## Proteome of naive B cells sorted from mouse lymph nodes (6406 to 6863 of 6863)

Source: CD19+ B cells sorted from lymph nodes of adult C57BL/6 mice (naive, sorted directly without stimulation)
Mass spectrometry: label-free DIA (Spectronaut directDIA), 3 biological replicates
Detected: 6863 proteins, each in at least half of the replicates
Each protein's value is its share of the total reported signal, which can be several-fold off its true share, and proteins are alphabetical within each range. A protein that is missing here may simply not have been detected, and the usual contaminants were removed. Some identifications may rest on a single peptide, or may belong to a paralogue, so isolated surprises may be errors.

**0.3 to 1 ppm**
Phospholipid-transporting ATPase ABCA1 (Abca1); ATP-binding cassette sub-family A member 7 (Abca7); Tyrosine-protein kinase ABL2 (Abl2); Alpha-actinin-3 (Actn3); Uncharacterized aarF domain-containing protein kinase 5 (Adck5); Apoptosis-enhancing nuclease (Aen); N(4)-(beta-N-acetylglucosaminyl)-L-asparaginase (Aga); Aly/REF export factor 2 (Alyref2); AMMECR1-like protein (Ammecr1l); Anaphase-promoting complex subunit 11 (Anapc11); Serine/threonine-protein phosphatase 6 regulatory ankyrin repeat subunit C (Ankrd52); Gamma-secretase subunit APH-1A (Aph1a); Arylsulfatase B (Arsb); Ankyrin repeat and SOCS box protein 13 (Asb13); Autophagy-related protein 101 (Atg101); B7Ataxin 7-like 2 (Atxn7l2); Beta-1,4-galactosyltransferase 7 (B4galt7); RNA 5'-monophosphate methyltransferase (Bcdin3d); RecQ-like DNA helicase BLM (Blm); BCL2/adenovirus E1B 19 kDa protein-interacting protein 3-like (Bnip3l); Complement component C7 (C7); Guanine nucleotide exchange factor C9orf72 homolog (C9orf72); Guided entry of tail-anchored proteins factor CAMLG (Camlg); N-acetylneuraminate (7)9-O-acetyltransferase (Casd1); CASP8-associated protein 2 (Casp8ap2); Chromobox protein homolog 6 (Cbx6).
Coiled-coil domain-containing protein 15 (Ccdc15); Coiled-coil domain-containing protein 77 (Ccdc77); Cyclin-D1-binding protein 1 (Ccndbp1); Complement decay-accelerating factor transmembrane isoform (Cd55b); Cell division cycle-associated protein 7 (Cdca7); Centromere protein P (Cenpp); Centromere protein U (Cenpu); Centrosomal protein of 128 kDa (Cep128); Cilia- and flagella-associated protein 418 (Cfap418); Chromodomain-helicase-DNA-binding protein 6 (Chd6); Cyclin-dependent kinase 2-interacting protein (Cinp); H(+)/Cl(-) exchange transporter 5 (Clcn5); C-type lectin domain family 2 member I (Clec2i); Dual specificity protein kinase CLK4 (Clk4); CCR4-NOT transcription complex subunit 6 (Cnot6); Cytochrome c oxidase assembly factor 5 (Coa5); Cytochrome c oxidase subunit 7A2, mitochondrial (Cox7a2); cAMP-responsive element modulator (Crem); CUE domain-containing protein 2 (Cuedc2); D-2-hydroxyglutarate dehydrogenase, mitochondrial (D2hgdh); Dystroglycan 1 (Dag1); Protein artemis (Dclre1c); ATP-dependent DNA helicase DDX11 (Ddx11); Desumoylating isopeptidase 1 (Desi1); DET1 homolog (Det1); Delta(24)-sterol reductase (Dhcr24).
Disco-interacting protein 2 homolog A (Dip2a); Dedicator of cytokinesis protein 6 (Dock6); Protein DPCD (Dpcd); Protein C-mannosyl-transferase DPY19L3 (Dpy19l3); ELL-associated factor 1 (Eaf1); E3 SUMO-protein ligase EGR2 (Egr2); Eukaryotic translation initiation factor 5A-2 (Eif5a2); ETS domain-containing protein Elk-3 (Elk3); Echinoderm microtubule-associated protein-like 6 (Eml6); DNA excision repair protein ERCC-5 (Ercc5); DNA excision repair protein ERCC-6 (Ercc6); Exocyst complex component 6B (Exoc6b); Coagulation factor XIII A chain (F13a1); Membrane protein FAM174A (Fam174a); Protein FAM193B (Fam193b); Protein FAM210B, mitochondrial (Fam210b); F-box only protein 11 (Fbxo11); F-box only protein 30 (Fbxo30); F-box only protein 42 (Fbxo42); Fibrinogen beta chain (Fgb); FHF complex subunit HOOK-interacting protein 1B (Fhip1b); Protein FMC1 homolog (Fmc1); Fibromodulin (Fmod); Polypeptide N-acetylgalactosaminyltransferase 10 (Galnt10); 2-amino-3-ketobutyrate coenzyme A ligase, mitochondrial (Gcat); Gem-associated protein 7 (Gemin7).
Glutaredoxin-2, mitochondrial (Glrx2); Geminin (Gmnn); Guanine nucleotide-binding protein subunit alpha-14 (Gna14); Guanine nucleotide-binding protein subunit alpha-15 (Gna15); Integral membrane protein GPR180 (Gpr180); A0A0J9RIKEN cDNA 1520401A03 gene (Grep1); G protein-coupled receptor kinase 5 (Grk5); General transcription factor 3C polypeptide 6 (Gtf3c6); Homocysteine-responsive endoplasmic reticulum-resident ubiquitin-like domain member 2 protein (Herpud2); Hematopoietically-expressed homeobox protein Hhex (Hhex); Hippocalcin-like protein 1 (Hpcal1); Immediate early response gene 5 protein (Ier5); Interferon-induced transmembrane protein 3 (Ifitm3); Insulin-like growth factor 2 mRNA-binding protein 2 (Igf2bp2); Insulin-like growth factor 2 mRNA-binding protein 3 (Igf2bp3); Ig heavy chain V region 108A (Igh-VJ558); A0A4E9IgG2 (IGHG2); Immunoglobulin heavy variable 1-84 (Ighv1-84); Interleukin-17 receptor A (Il17ra); Phosphatidylinositol 3,4,5-trisphosphate 5-phosphatase 2 (Inppl1); Inositol hexakisphosphate kinase 1 (Ip6k1); Isochorismatase domain-containing protein 2B (Isoc2b); Integrin alpha-6 (Itga6); Intersectin-1 (Itsn1); Transcription factor JunB (Junb); E0Potassium channel tetramerisation domain containing 18 (Kctd18).
Dyslexia-associated protein KIAA0319-like protein (Kiaa0319l); N-lysine methyltransferase KMT5A (Kmt5a); Phosphatidylcholine-sterol acyltransferase (Lcat); F8Lactase (Lct); Ligand of Numb protein X 2 (Lnx2); Lysophospholipid acyltransferase LPCAT4 (Lpcat4); Low-density lipoprotein receptor-related protein 10 (Lrp10); E3 ubiquitin-protein ligase LRSAM1 (Lrsam1); U7 snRNA-associated Sm-like protein LSm10 (Lsm10); N6-Methyl-AMP deaminase (Mapda); Megakaryocyte-associated tyrosine-protein kinase (Matk); Mediator of RNA polymerase II transcription subunit 11 (Med11); Mediator of RNA polymerase II transcription subunit 31 (Med31); 12S rRNA N(4)-cytidine methyltransferase METTL15 (Mettl15); Probable methyltransferase-like protein 25 (Mettl25); tRNA N(3)-cytidine methyltransferase METTL6 (Mettl6); E3 ubiquitin-protein ligase MGRN1 (Mgrn1); Multiple inositol polyphosphate phosphatase 1 (Minpp1); Protein AF-9 (Mllt3); MAGUK p55 subfamily member 7 (Mpp7); NADH-ubiquinone oxidoreductase chain 3 (mt-Nd3); ATP synthase F(0) complex subunit a (Mtatp6); Transcription termination factor 4, mitochondrial (Mterf4); Mitochondrial translation release factor in rescue (Mtrfr); Adenine DNA glycosylase (Mutyh); H/ACA ribonucleoprotein complex non-core subunit NAF1 (Naf1).
F-box only protein 50 (Nccrp1); Cytoplasmic protein NCK2 (Nck2); NADH dehydrogenase [ubiquinone] 1 alpha subcomplex assembly factor 8 (Ndufaf8); Nicotinamide/nicotinic acid mononucleotide adenylyltransferase 1 (Nmnat1); Protein NPAT (Npat); Nuclear receptor subfamily 2 group C member 1 (Nr2c1); Neurotrophin receptor-interacting factor 1 (Nrif1); Acyl-coenzyme A diphosphatase NUDT19 (Nudt19); Protein orai-3 (Orai3); Osteopetrosis-associated transmembrane protein 1 (Ostm1); Ig kappa chain V-III region PC 6684 (P01670); Immunoglobulin lambda variable 2 (P01728); Ig heavy chain V region MOPC 141 (P01819); Ig kappa chain V-III region 50S10.1 (P03977); Ig heavy chain V region 5-84 (P18525); Serine/threonine-protein kinase PAK 4 (Pak4); Pantothenate kinase 3 (Pank3); PHD finger protein 21A (Phf21a); Phosphorylase b kinase regulatory subunit alpha, liver isoform (Phka2); Phosphorylase b kinase gamma catalytic chain, liver/testis isoform (Phkg2); E9Pleckstrin homology like domain, family B, member 3 (Phldb3); GPI ethanolamine phosphate transferase 1 (Pign); Phosphatidylinositol 3-kinase regulatory subunit beta (Pik3r2); Paired immunoglobulin-like receptor B (Pirb); DNA polymerase kappa (Polk); DNA-directed RNA polymerase III subunit RPC8 (Polr3h).
Preferentially expressed antigen in melanoma-like protein 1 (Pramel1); Proline and serine-rich protein 1 (Proser1); E9Q7Proline rich 14-like (Prr14l); Uncharacterized protein C3orf38 homolog (Q3TTL0); Uncharacterized protein C10orf143 homolog (Q9CX25); Glutaminyl-peptide cyclotransferase-like protein (Qpctl); R3H domain-containing protein 2 (R3hdm2); GEL complex subunit OPTI (Rab5if); Ras-related protein Ral-B (Ralb); Rap guanine nucleotide exchange factor 4 (Rapgef4); RNA-binding protein 12B-A (Rbm12b1); Retinol-binding protein 4 (Rbp4); E3 ubiquitin-protein ligase rififylin (Rffl); Man(5)GlcNAc(2)-PP-dolichol translocation protein RFT1 (Rft1); Raftlin-2 (Rftn2); RAB6A-GEF complex partner protein 2 (Rgp1); Regulator of G-protein signaling 18 (Rgs18); Guanine nucleotide exchange factor subunit RIC1 (Ric1); E3 ubiquitin-protein ligase RNF138 (Rnf138); E3 ubiquitin-protein ligase RNF185 (Rnf185); E3 ubiquitin-protein ligase RNF6 (Rnf6); Regulator of telomere elongation helicase 1 (Rtel1); AP-4 complex accessory subunit RUSC1 (Rusc1); Protein S100-A6 (S100a6); Sphingosine 1-phosphate receptor 4 (S1pr4); Succinate dehydrogenase assembly factor 2, mitochondrial (Sdhaf2).
Succinate dehydrogenase assembly factor 4, mitochondrial (Sdhaf4); Alpha-1-antitrypsin 1-4 (Serpina1d); Serine protease inhibitor A3K (Serpina3k/Serpina3m); Sideroflexin-5 (Sfxn5); Protein SHQ1 homolog (Shq1); Solute carrier family 22 member 12 (Slc22a12); Glucose-6-phosphate exchanger SLC37A2 (Slc37a2); Sodium- and chloride-dependent taurine transporter (Slc6a6); Protein SLX4IP (Slx4ip); Small integral membrane protein 11 (Smim11); Small integral membrane protein 12 (Smim12); Q3Gene model 561, (NCBI) (Smim26); Small integral membrane protein 8 (Smim8); U11/U12 small nuclear ribonucleoprotein 48 kDa protein (Snrnp48); Beta-2-syntrophin (Sntb2); Sorting nexin-11 (Snx11); Sorting nexin-25 (Snx25); Son of sevenless homolog 2 (Sos2); Spermatogenesis-associated protein 2-like protein (Spata2l); Sterol regulatory element-binding protein 2 (Srebf2); Protein SREK1IP1 (Srek1ip1); Alpha-N-acetyl-neuraminyl-2,3-beta-galactosyl-1,3-N-acetyl-galactosaminide alpha-2,6-sialyltransferase (St6galnac4); Syntaxin-11 (Stx11); Histone-lysine N-methyltransferase SUV39H2 (Suv39h2); TGF-beta-activated kinase 1 and MAP3K7-binding protein 3 (Tab3); Transcription initiation factor TFIID subunit 4B (Taf4b).
Tax1-binding protein 3 (Tax1bp3); TBC1 domain family member 23 (Tbc1d23); Methylcytosine dioxygenase TET2 (Tet2); Transcription factor Dp-2 (Tfdp2); Homeobox protein TGIF1 (Tgif1/Tgif2); Trans-Golgi network integral membrane protein 1 (Tgoln1); Peroxynitrite isomerase THAP4 (Thap4); TLE family member 5 (Tle5); Transmembrane protein 135 (Tmem135); BOS complex subunit TMEM147 (Tmem147); Transmembrane protein 186 (Tmem186); Transmembrane protein 263 (Tmem263); Transmembrane protein 50B (Tmem50b); DGAT1/2-independent enzyme synthesizing storage lipids (Tmem68); Transmembrane protein 94 (Tmem94); TNF receptor-associated factor 3 (Traf3); TNF receptor-associated factor 6 (Traf6); 18S rRNA aminocarboxypropyltransferase (Tsr3); Tubulin beta-3 chain (Tubb3); Ubiquitin-associated and SH3 domain-containing protein B (Ubash3b); Ubiquitin-conjugating enzyme E2 S (Ube2s); Ufm1-specific protease 1 (Ufsp1); E3 ubiquitin-protein ligase UHRF1 (Uhrf1); Ubiquitin carboxyl-terminal hydrolase 22 (Usp22); Ubiquitin carboxyl-terminal hydrolase 32 (Usp32); USP6 N-terminal-like protein (Usp6nl).
Vasoactive intestinal polypeptide receptor 2 (Vipr2); von Willebrand factor A domain-containing protein 3A (Vwa3a); WD repeat, SAM and U-box domain-containing protein 1 (Wdsub1); Zinc finger CCCH domain-containing protein 8 (Zc3h8); Palmitoyltransferase ZDHHC21 (Zdhhc21); Zinc finger protein 26 (Zfp26); Zinc finger FYVE domain-containing protein 16 (Zfyve16); Zinc fingers and homeoboxes protein 1 (Zhx1); Zinc finger protein 281 (Znf281); Zinc finger protein 32 (Znf32); Zinc finger protein 691 (Znf691); Protein ZNRD2 (Znrd2); U2 small nuclear ribonucleoprotein auxiliary factor 35 kDa subunit-related protein 2 (Zrsr2).

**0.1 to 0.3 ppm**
Acylphosphatase-2 (Acyp2); Ankyrin repeat domain-containing protein 49 (Ankrd49); F7Ankyrin repeat domain 50 (Ankrd50); ADP-ribosylation factor 2 (Arf2); Rho guanine nucleotide exchange factor 3 (Arhgef3); Protein ARV1 (Arv1); Cysteine protease ATG4A (Atg4a); Polyamine-transporting ATPase 13A3 (Atp13a3); Copper-transporting ATPase 1 (Atp7a); Bisphosphoglycerate mutase (Bpgm); BTB/POZ domain-containing protein 1 (Btbd1); E9BTB (POZ) domain containing 2 (Btbd2); Complement component C8 beta chain (C8b); Caskin-2 (Caskin2); Calsequestrin-1 (Casq1); CDC42 small effector protein 1 (Cdc42se1); Centromere protein L (Cenpl); Cilia- and flagella-associated protein 97 (Cfap97); Carbohydrate sulfotransferase 10 (Chst10); Chromosome transmission fidelity protein 18 homolog (Chtf18); Protoheme IX farnesyltransferase, mitochondrial (Cox10); Centrosomal P4.1-associated protein (Cpap); Cardiolipin synthase (CMP-forming) (Crls1); Chondroitin sulfate N-acetylgalactosaminyltransferase 2 (Csgalnact2); Procathepsin L (Ctsl); Cytochrome P450 4V2 (Cyp4v2); Polyprenol dehydrogenase (Dhrsx); Dolichol kinase (Dolk); Extracellular matrix protein 1 (Ecm1).
Ectonucleoside triphosphate diphosphohydrolase 1 (Entpd1); Exonuclease 3'-5' domain-containing protein 2 (Exd2); Fatty acid-binding protein, adipocyte (Fabp4); Protein FAM204A (Fam204a); Q3RDD domain-containing protein (Fam8a1); F-box DNA helicase 1 (Fbh1); F-box/WD repeat-containing protein 2 (Fbxw2); Protein fem-1 homolog B (Fem1b); Fibrinogen alpha chain (Fga); FYVE, RhoGEF and PH domain-containing protein 6 (Fgd6); Friend virus susceptibility protein 1 (Fv1); Polypeptide N-acetylgalactosaminyltransferase 6 (Galnt6); Gem-associated protein 8 (Gemin8); Gametogenetin-binding protein 2 (Ggnbp2); Glucose-induced degradation protein 4 homolog (Gid4); D-glucuronyl C5-epimerase (Glce); Germ cell-less protein-like 1 (Gmcl1); Vasculin-like protein 1 (Gpbp1l1); Lysosomal cholesterol signaling protein (Gpr155); Haloacid dehalogenase-like hydrolase domain-containing protein 3 (Hdhd3); Homeobox-containing protein 1 (Hmbox1); Interleukin-10 receptor subunit beta (Il10rb); Protein IMPACT (Impact); Interactor protein for cytohesin exchange factors 1 (Ipcef1); Interferon regulatory factor 1 (Irf1); Lysine-rich coiled-coil protein 1 (Krcc1); Serine/threonine-protein kinase LATS1 (Lats1); Leptin receptor overlapping transcript-like 1 (Leprotl1); G-protein coupled receptor-associated protein LMBRD2 (Lmbrd2).
Leucine-rich repeat-containing protein 75A (Lrrc75a); Complex III assembly factor LYRM7 (Lyrm7); Protein MANBAL (Manbal); Muscleblind-like protein 2 (Mbnl2); RNA-binding E3 ubiquitin-protein ligase MEX3C (Mex3c); Midnolin (Midn); Mesoderm induction early response protein 3 (Mier3); Metal regulatory transcription factor 1 (Mtf1); A2Mitochondrial ribosome associated GTPase 2 (Mtg2); Myosin-8 (Myh8); NEDD4-binding protein 2-like 1 (N4bp2l1); Nuclear apoptosis-inducing factor 1 (Naif1); Condensin-2 complex subunit D3 (Ncapd3); A0A0J9RIKEN cDNA 0610012G03 gene (Ncbp2as2); Bifunctional heparan sulfate N-deacetylase/N-sulfotransferase 2 (Ndst2); Neuralized-like protein 4 (Neurl4); Neurofibromin (Nf1); Nuclear factor of activated T-cells 5 (Nfat5); GATOR1 complex protein NPRL2 (Nprl2); Dehydrodolichyl diphosphate synthase complex subunit Nus1 (Nus1); Ubiquitin thioesterase OTUB2 (Otub2); Phosphofurin acidic cluster sorting protein 2 (Pacs2); cGMP-inhibited 3',5'-cyclic phosphodiesterase 3B (Pde3b); Phosphorylase b kinase regulatory subunit alpha, skeletal muscle isoform (Phka1); GPI alpha-1,4-mannosyltransferase I, catalytic subunit (Pigm); GPI alpha-1,6-mannosyltransferase 2 (Pigv); cAMP-dependent protein kinase inhibitor beta (Pkib); Group XIIA secretory phospholipase A2 (Pla2g12a); Polyamine-modulated factor 1 (Pmf1).
Probable thioesterase PNKD (Pnkd); Protein POF1B (Pof1b); DNA polymerase iota (Poli); Prolyl endopeptidase-like (Prepl); Uncharacterized protein C15orf39 homolog (Q3TEI4); Protein C1orf43 homolog (Q8R092); Glutaredoxin-like protein C5orf63 homolog (Q9CWB7); Sulfhydryl oxidase 1 (Qsox1); R3H domain-containing protein 4 (R3hdm4); Ras association domain-containing protein 3 (Rassf3); REST corepressor 3 (Rcor3); DNA-binding protein RFXANK (Rfxank); Rhomboid domain-containing protein 2 (Rhbdd2); Rho-related GTP-binding protein RhoQ (Rhoq); GTP-binding protein Rit1 (Rit1); E3 ubiquitin-protein ligase RNF135 (Rnf135); E3 ubiquitin-protein ligase NRDP1 (Rnf41); Ribosomal protein S6 kinase delta-1 (Rps6kc1); RWD domain-containing protein 2B (Rwdd2b); Protein S100-A10 (S100a10); Protein S100-A14 (S100a14); S100P-binding protein (S100pbp); Histone-lysine N-methyltransferase SETD5 (Setd5); Serine/threonine-protein kinase SIK2 (Sik2); NAD-dependent protein lipoamidase sirtuin-4, mitochondrial (Sirt4); Ski oncogene (Ski); Solute carrier family 12 member 2 (Slc12a2); Sialin (Slc17a5); Mitochondrial glutathione transporter SLC25A40 (Slc25a40).
Sulfate transporter (Slc26a2); Solute carrier family 35 member F6 (Slc35f6); Sodium-coupled neutral amino acid symporter 2 (Slc38a2); Solute carrier family 41 member 3 (Slc41a3); Large neutral amino acids transporter small subunit 4 (Slc43a2); Heme transporter HRG1 (Slc48a1); Protein-lysine N-methyltransferase SMYD4 (Smyd4); DNA-dependent metalloprotease SPRTN (Sprtn); Translocon-associated protein subunit beta (Ssr2); Serine/threonine-protein kinase 16 (Stk16); DNA repair protein SWI5 homolog (Swi5); A0A0G2Synapse defective 1, Rho GTPase, homolog 2 (C. elegans) (Syde2); Thromboxane A2 receptor (Tbxa2r); Tudor domain-containing protein 5 (Tdrd5); Telomerase protein component 1 (Tep1); Q9Activator protein 4 (Tfap4); Mitochondrial import inner membrane translocase subunit Tim8 A (Timm8a1); Delta(14)-sterol reductase TM7SF2 (Tm7sf2); Transmembrane protein 128 (Tmem128); Transmembrane protein 41A (Tmem41a); Tonsoku-like protein (Tonsl); E3 ubiquitin-protein ligase TRIM7 (Trim7); Triple functional domain protein (Trio); Short transient receptor potential channel 2 (Trpc2); Transient receptor potential cation channel subfamily M member 7 (Trpm7); Pseudouridylate synthase TRUB2, mitochondrial (Trub2); Golgi apparatus membrane protein TVP23 homolog B (Tvp23b); Peroxisomal leader peptide-processing protease (Tysnd1); Dicarboxylate carrier UCP2 (Ucp2).
Serine/threonine-protein kinase Kist (Uhmk1); WD repeat-containing protein 90 (Wdr90); Endoplasmic reticulum membrane adapter protein XK (Xk); Palmitoyltransferase ZDHHC4 (Zdhhc4); Zinc finger E-box-binding homeobox 2 (Zeb2); Zinc finger protein 184 (Zfp184); Zinc finger protein ZFP2 (Zfp2); Zinc finger protein 64 (Zfp64); Zinc finger protein 445 (Znf445); Zinc finger protein 526 (Znf526); Zinc finger protein 728 (Znf728); Zinc finger-containing ubiquitin peptidase 1 (Zup1).

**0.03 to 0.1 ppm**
Rho GTPase-activating protein 6 (Arhgap6); All-trans retinoic acid-induced differentiation factor (Atraid); Ataxin-7-like protein 3 (Atxn7l3); Complement C1q tumor necrosis factor-related protein 3 (C1qtnf3); Chymase (Cma1); E3 ubiquitin-protein ligase COP1 (Cop1); Complexin-2 (Cplx2); Centrosome and spindle pole associated protein 1 (Cspp1); Peroxisomal 2,4-dienoyl-CoA reductase [(3E)-enoyl-CoA-producing] (Decr2); Dehydrodolichyl diphosphate synthase complex subunit Dhdds (Dhdds); Putative pre-mRNA-splicing factor ATP-dependent RNA helicase DHX32 (Dhx32); Ectodysplasin-A receptor-associated adapter protein (Edaradd); Eukaryotic translation initiation factor 4E-binding protein 2 (Eif4ebp2); DNA excision repair protein ERCC-8 (Ercc8); FK506-binding protein-like (Fkbpl); DNA replication complex GINS protein SLD5 (Gins4); Centriolar and ciliogenesis-associated protein HYLS1 (Hyls1); Interferon regulatory factor 7 (Irf7); Protein Jade-1 (Jade1); Mitogen-activated protein kinase-binding protein 1 (Mapkbp1); E3 ubiquitin-protein ligase MARCHF7 (Marchf7); Condensin-2 complex subunit G2 (Ncapg2); H-2 class I histocompatibility antigen, alpha chain (P01896); Putative monooxygenase p33MONOX (P33monox); Prolyl 4-hydroxylase subunit alpha-1 (P4ha1).
Protein PALS1 (Pals1); Polycomb group RING finger protein 5 (Pcgf5); Protein PET100 homolog, mitochondrial (Pet100); Peroxisomal biogenesis factor 19 (Pex19); Phosphatidylinositol N-acetylglucosaminyltransferase subunit Q (Pigq); Serine/threonine-protein kinase PLK4 (Plk4); Uncharacterized protein C1orf198 homolog (Q8C3W1); Ral GTPase-activating protein subunit alpha-2 (Ralgapa2); Rieske domain-containing protein (Rfesd); E3 ubiquitin-protein ligase RNF168 (Rnf168); E3 ubiquitin-protein ligase RNFT1 (Rnft1); SAC3 domain-containing protein 1 (Sac3d1); Serine/threonine/tyrosine-interacting protein (Styx); T-cell activation Rho GTPase-activating protein (Tagap); Proton-transporting V-type ATPase complex assembly regulator TMEM9 (Tmem9); Tumor necrosis factor ligand superfamily member 13B (Tnfsf13b); tRNA:m(4)X modification enzyme TRM13 homolog (Trmt13); Tetratricopeptide repeat protein 32 (Ttc32); Uracil-DNA glycosylase (Ung); Ubiquitin carboxyl-terminal hydrolase 20 (Usp20); Protein YIPF6 (Yipf6); Zinc finger and BTB domain-containing protein 45 (Zbtb45); Zinc finger protein with KRAB and SCAN domains 1 (Zkscan1).

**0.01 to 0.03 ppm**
Ceramide synthase 6 (Cers6); Fibroblast growth factor 14 (Fgf14); Helicase POLQ-like (Helq); NEDD4-binding protein 3 (N4bp3); Solute carrier family 12 member 7 (Slc12a7).

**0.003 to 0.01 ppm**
Multimerin-1 (Mmrn1).